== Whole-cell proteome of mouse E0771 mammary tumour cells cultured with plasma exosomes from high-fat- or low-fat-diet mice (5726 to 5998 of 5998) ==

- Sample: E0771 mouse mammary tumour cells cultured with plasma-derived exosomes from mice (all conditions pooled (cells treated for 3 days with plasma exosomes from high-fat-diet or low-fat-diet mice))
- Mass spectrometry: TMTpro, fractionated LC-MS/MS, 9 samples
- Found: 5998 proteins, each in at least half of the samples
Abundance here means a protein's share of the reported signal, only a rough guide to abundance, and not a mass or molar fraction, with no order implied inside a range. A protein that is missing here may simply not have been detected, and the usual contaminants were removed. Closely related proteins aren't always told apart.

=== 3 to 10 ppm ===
gene,description
Abhd13,Protein ABHD13
Acbd5,Acyl-CoA-binding domain-containing protein 5
Acp2,Lysosomal acid phosphatase
Alkbh4,Alpha-ketoglutarate-dependent dioxygenase alkB homolog 4
Ankrd16,Ankyrin repeat domain-containing protein 16
Apc,Adenomatous polyposis coli protein
Armh3,Armadillo-like helical domain-containing protein 3
Aspm,Abnormal spindle-like microcephaly-associated protein homolog
Atp11c,Phospholipid-transporting ATPase 11C
Atrn,Attractin
Bhlhe40/Bhlhe41,Class E basic helix-loop-helix protein 40
Birc2,Baculoviral IAP repeat-containing protein 2
Cacna1c,Voltage-dependent L-type calcium channel subunit alpha-1C
Capn15,Calpain-15
Ccs,Copper chaperone for superoxide dismutase
Cdc42bpg,Serine/threonine-protein kinase MRCK gamma
Cdipt,CDP-diacylglycerol--inositol 3-phosphatidyltransferase
Cers6,Ceramide synthase 6
Chm,Rab proteins geranylgeranyltransferase component A 1
Clcn3,H(+)/Cl(-) exchange transporter 3
Cmc2,COX assembly mitochondrial protein 2 homolog
Cnrip1,CB1 cannabinoid receptor-interacting protein 1
Coq10b,"Coenzyme Q-binding protein COQ10 homolog B, mitochondrial"
Cox16,"Cytochrome c oxidase assembly protein COX16 homolog, mitochondrial"
Cpap,Centrosomal P4.1-associated protein
Cst3,Cystatin-C
Dedd,Death effector domain-containing protein
Dym,Dymeclin
Dysf,Dysferlin
Ecsit,"Evolutionarily conserved signaling intermediate in Toll pathway, mitochondrial"
Ehbp1,EH domain-binding protein 1
Eif4a2,Eukaryotic initiation factor 4A-II
Eola1,Protein EOLA1
Epc1,Enhancer of polycomb homolog 1
Ezh1,Histone-lysine N-methyltransferase EZH1
F13b,Coagulation factor XIII B chain
Faim,Fas apoptotic inhibitory molecule 1
Fam171a2,Protein FAM171A2
Fas,Tumor necrosis factor receptor superfamily member 6
Fbxo42,F-box only protein 42
Fgfr4,Fibroblast growth factor receptor 4
Foxm1,Forkhead box protein M1
Frs2,Fibroblast growth factor receptor substrate 2
Fundc2,FUN14 domain-containing protein 2
Gnptg,N-acetylglucosamine-1-phosphotransferase subunit gamma
Grcc10,Protein C10
Gusb,Beta-glucuronidase
Gxylt1,Glucoside xylosyltransferase 1
Hsd17b10,3-hydroxyacyl-CoA dehydrogenase type-2
Hycc2,Hyccin 2
Iah1,Isoamyl acetate-hydrolyzing esterase 1 homolog
Ing1,Inhibitor of growth protein 1
Josd2,Josephin-2
Kiaa2013,Uncharacterized protein KIAA2013
Klf6/Klf7,Krueppel-like factor 6
Klhdc10,Kelch domain-containing protein 10
Lage3,EKC/KEOPS complex subunit Lage3
Lgmn,Legumain
Lrrc8e,Volume-regulated anion channel subunit LRRC8E
Lsm6,U6 snRNA-associated Sm-like protein LSm6
Map3k1,Mitogen-activated protein kinase kinase kinase 1
Map4k1,Mitogen-activated protein kinase kinase kinase kinase 1
Med10,Mediator of RNA polymerase II transcription subunit 10
Mettl6,tRNA N(3)-cytidine methyltransferase METTL6
Mfsd10,Major facilitator superfamily domain-containing protein 10
Mlxip,MLX-interacting protein
Mocs2,Molybdopterin synthase catalytic subunit
Mrpl35,Large ribosomal subunit protein bL35m
Mrps21,Small ribosomal subunit protein bS21m
Msi2,RNA-binding protein Musashi homolog 2
Mthfd2l,"Bifunctional methylenetetrahydrofolate dehydrogenase/cyclohydrolase 2, mitochondrial"
Myl6b,Myosin light chain 6B
Naa80,N-alpha-acetyltransferase 80
Nbeal2,Neurobeachin-like protein 2
Ndufaf7,"Protein arginine methyltransferase NDUFAF7, mitochondrial"
Ndufaf8,NADH dehydrogenase [ubiquinone] 1 alpha subcomplex assembly factor 8
Nectin2,Nectin-2
Nherf2,Na(+)/H(+) exchange regulatory cofactor NHE-RF2
Nrif2,Neurotrophin receptor-interacting factor 2
Nsmce1,Non-structural maintenance of chromosomes element 1 homolog
Nxt2,NTF2-related export protein 2
Ociad2,OCIA domain-containing protein 2
Pald1,Paladin
Parvb,Beta-parvin
Pcsk9,Proprotein convertase subtilisin/kexin type 9
Pgs1,"CDP-diacylglycerol--glycerol-3-phosphate 3-phosphatidyltransferase, mitochondrial"
Pi4k2b,Phosphatidylinositol 4-kinase type 2-beta
Pias2,E3 SUMO-protein ligase PIAS2
Pigk,GPI-anchor transamidase
Pigq,Phosphatidylinositol N-acetylglucosaminyltransferase subunit Q
Pisd,"Phosphatidylserine decarboxylase proenzyme, mitochondrial"
Plekhb2,Pleckstrin homology domain-containing family B member 2
Prcp,Lysosomal Pro-X carboxypeptidase
Proser3,Proline and serine-rich protein 3
Pusl1,tRNA pseudouridine synthase-like 1
Q9D2X8,Uncharacterized protein C8orf76 homolog
Rabggtb,Geranylgeranyl transferase type-2 subunit beta
Rad54l,DNA repair and recombination protein RAD54-like
Rbm48,RNA-binding protein 48
Rbmx2,"RNA-binding motif protein, X-linked 2"
Rhoq,Rho-related GTP-binding protein RhoQ
Rint1,RAD50-interacting protein 1
Rnf220,E3 ubiquitin-protein ligase Rnf220
Rps26,Small ribosomal subunit protein eS26
Rpusd3,Mitochondrial mRNA pseudouridine synthase Rpusd3
Runx1,Runt-related transcription factor 1
Rusc2,AP-4 complex accessory subunit RUSC2
Sav1,Protein salvador homolog 1
Scamp4,Secretory carrier-associated membrane protein 4
Sh2b1,SH2B adapter protein 1
Simc1,SUMO-interacting motif-containing protein 1
Slc1a5,Neutral amino acid transporter B(0)
Slc44a3,Choline transporter-like protein 3
Smpd2,Sphingomyelin phosphodiesterase 2
Spata2,Spermatogenesis-associated protein 2
Sphk2,Sphingosine kinase 2
Spred1,"Sprouty-related, EVH1 domain-containing protein 1"
Stx18,Syntaxin-18
Stx2,Syntaxin-2
Suox,"Sulfite oxidase, mitochondrial"
Surf4,Surfeit locus protein 4
Taf11,Transcription initiation factor TFIID subunit 11
Taf1a,TATA box-binding protein-associated factor RNA polymerase I subunit A
Tbc1d17,TBC1 domain family member 17
Tex9,Testis-expressed protein 9
Thumpd2,U6 snRNA (guanine-N(2))-methyltransferase THUMPD2
Tiam2,Rho guanine nucleotide exchange factor TIAM2
Tlk1,Serine/threonine-protein kinase tousled-like 1
Tmem160,Transmembrane protein 160
Tmem62,Transmembrane protein 62
Tmem9,Proton-transporting V-type ATPase complex assembly regulator TMEM9
Tmem9b,Transmembrane protein 9B
Topors,E3 ubiquitin-protein ligase Topors
Traf3,TNF receptor-associated factor 3
Trex1,Three-prime repair exonuclease 1
Trnau1ap,tRNA selenocysteine 1-associated protein 1
Ubac1,Ubiquitin-associated domain-containing protein 1
Ugcg,Ceramide glucosyltransferase
Unk,RING finger protein unkempt homolog
Vamp7,Vesicle-associated membrane protein 7
Xlr,X-linked lymphocyte-regulated protein PM1
Yipf3,Protein YIPF3
Zc3h12a/Zc3h12c,Endoribonuclease ZC3H12A
Zdhhc5,Palmitoyltransferase ZDHHC5
Zfp809,Zinc finger protein 809
Zmynd19,Zinc finger MYND domain-containing protein 19
Znf12,Zinc finger protein 12
Znf131,Zinc finger protein 131
Znf629,Zinc finger protein 629
Znf768,Zinc finger protein 768

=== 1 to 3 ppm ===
gene,name
Aar2,Protein AAR2 homolog
Abhd10,"Palmitoyl-protein thioesterase ABHD10, mitochondrial"
Abhd17b,Alpha/beta hydrolase domain-containing protein 17B
Abl1,Tyrosine-protein kinase ABL1
Agap3,"Arf-GAP with GTPase, ANK repeat and PH domain-containing protein 3"
Akt2,RAC-beta serine/threonine-protein kinase
Arhgap39,Rho GTPase-activating protein 39
Atg10,Ubiquitin-like-conjugating enzyme ATG10
Atg101,Autophagy-related protein 101
Bacc1,BPTF-associated chromatin complex component 1
Bace1,Beta-secretase 1
Bckdk,Branched-chain alpha-ketoacid dehydrogenase kinase
Cab39l,Calcium-binding protein 39-like
Cacul1,CDK2-associated and cullin domain-containing protein 1
Cbr4,3-oxoacyl-[acyl-carrier-protein] reductase
Chmp6,Charged multivesicular body protein 6
Cmtr2,Cap-specific mRNA (nucleoside-2'-O-)-methyltransferase 2
Cnnm3,Metal transporter CNNM3
Commd5,COMM domain-containing protein 5
Cox20,"Cytochrome c oxidase assembly protein COX20, mitochondrial"
Ctnnb1,Catenin beta-1
Dennd3,DENN domain-containing protein 3
Dhdds,Dehydrodolichyl diphosphate synthase complex subunit Dhdds
Dis3l,DIS3-like exonuclease 1
Dlg5,Disks large homolog 5
Dnajc4,DnaJ homolog subfamily C member 4
Ears2,"Nondiscriminating glutamyl-tRNA synthetase EARS2, mitochondrial"
Eef1akmt2,EEF1A lysine methyltransferase 2
Fadd,FAS-associated death domain protein
Fam89b,Leucine repeat adapter protein 25
Flywch1,FLYWCH-type zinc finger-containing protein 1
Gosr1,Golgi SNAP receptor complex member 1
Gosr2,Golgi SNAP receptor complex member 2
Gpr84,G-protein coupled receptor 84
Grk5,G protein-coupled receptor kinase 5
Gtf2h1,General transcription factor IIH subunit 1
Hdac7,Histone deacetylase 7
Hm13,Signal peptide peptidase
Hmg20b,SWI/SNF-related matrix-associated actin-dependent regulator of chromatin subfamily E member 1-related
Ift27,Intraflagellar transport protein 27 homolog
Itfg2,KICSTOR complex protein ITFG2
Itgb1bp1,Integrin beta-1-binding protein 1
Itgb3bp,Centromere protein R
Klhl2,Kelch-like protein 2
Klhl26,Kelch-like protein 26
Lipe,Hormone-sensitive lipase
Lrrc14,Leucine-rich repeat-containing protein 14
Lzts3,Leucine zipper putative tumor suppressor 3
Maml1,Mastermind-like protein 1
Mapkap1,Target of rapamycin complex 2 subunit MAPKAP1
Med21,Mediator of RNA polymerase II transcription subunit 21
Meis2,Homeobox protein Meis2
Mif4gd,MIF4G domain-containing protein
Mitf,Microphthalmia-associated transcription factor
Mms22l,Protein MMS22-like
Mocos,Molybdenum cofactor sulfurase
Mrps11,Small ribosomal subunit protein uS11m
Mrps24,Small ribosomal subunit protein uS3m
Mrrf,"Ribosome-recycling factor, mitochondrial"
Mtmr10,Myotubularin-related protein 10
Mtmr12,Myotubularin-related protein 12
Myc,Myc proto-oncogene protein
Naa38,"N-alpha-acetyltransferase 38, NatC auxiliary subunit"
Nckap1,Nck-associated protein 1
Ndufa2,NADH dehydrogenase [ubiquinone] 1 alpha subcomplex subunit 2
Nptxr,Neuronal pentraxin receptor
Ogfod3,2-oxoglutarate and iron-dependent oxygenase domain-containing protein 3
Pex1,Peroxisomal ATPase PEX1
Pex26,Peroxisome assembly protein 26
Phykpl,5-phosphohydroxy-L-lysine phospho-lyase
Pofut2,GDP-fucose protein O-fucosyltransferase 2
Polr1h,DNA-directed RNA polymerase I subunit RPA12
Ppp1r12b,Protein phosphatase 1 regulatory subunit 12B
Prpf40b,Pre-mRNA-processing factor 40 homolog B
Ptprj,Receptor-type tyrosine-protein phosphatase eta
Pttg1,Securin
R3hdm2/Arpp21,R3H domain-containing protein 2
Rc3h2,Roquin-2
Rmnd1,Required for meiotic nuclear division protein 1 homolog
Rnf34,E3 ubiquitin-protein ligase RNF34
Sbno2,Protein strawberry notch homolog 2
Scarf2,Scavenger receptor class F member 2
Sdhaf1,"Succinate dehydrogenase assembly factor 1, mitochondrial"
Senp7,Sentrin-specific protease 7
Shroom1,Protein Shroom1
Sil1,Nucleotide exchange factor SIL1
Slc25a46,Mitochondrial outer membrane protein SLC25A46
Slc44a1,Choline transporter-like protein 1
Tbc1d25,TBC1 domain family member 25
Tefm,"Transcription elongation factor, mitochondrial"
Tirap,Toll/interleukin-1 receptor domain-containing adapter protein
Tmed8,Protein TMED8
Tomm20,Mitochondrial import receptor subunit TOM20 homolog
Tor1b,Torsin-1B
Tpst1,Protein-tyrosine sulfotransferase 1
Trim8,E3 ubiquitin-protein ligase TRIM8
Ube2b,Ubiquitin-conjugating enzyme E2 B
Vps37c,Vacuolar protein sorting-associated protein 37C
Whr1,Winged helix repair factor 1
Xylb,Xylulose kinase
Zc3h6,Zinc finger CCCH domain-containing protein 6
Zhx1,Zinc fingers and homeoboxes protein 1
Zmym3,Zinc finger MYM-type protein 3
Znf263,Zinc finger protein 263
Znf316,Zinc finger protein 316
Znf524,Zinc finger protein 524

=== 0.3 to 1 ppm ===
gene_name,name
Aste1,Single-strand DNA endonuclease ASTE1
Bcl3,B-cell lymphoma 3 protein homolog
Eef1akmt4/Eef1akmt4-Ece2,EEF1A lysine methyltransferase 4
Gtf2h3,General transcription factor IIH subunit 3
Jag1,Protein jagged-1
Map3k7,Mitogen-activated protein kinase kinase kinase 7
Miga1,Mitoguardin 1
Mrpl43,Large ribosomal subunit protein mL43
N4bp3,NEDD4-binding protein 3
Pacsin3,Protein kinase C and casein kinase II substrate protein 3
Phc1,Polyhomeotic-like protein 1
Pheta2,Sesquipedalian-2
Q3TEI4,Uncharacterized protein C15orf39 homolog
Rnf167,E3 ubiquitin-protein ligase RNF167
St3gal5,"Lactosylceramide alpha-2,3-sialyltransferase"
Tor2a,Torsin-2A
Trim23,E3 ubiquitin-protein ligase TRIM23